# APZ42_028862 – Unconventional myosin-Ia, Daphnia magna

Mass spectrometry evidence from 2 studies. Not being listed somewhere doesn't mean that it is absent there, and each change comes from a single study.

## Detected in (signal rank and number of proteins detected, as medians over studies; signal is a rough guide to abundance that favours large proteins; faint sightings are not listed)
- gut — rank 180 of 5000 (1 study)
- whole organism — rank 330 of 2300 (1 study)
- whole body — rank 560 of 4400 (1 study)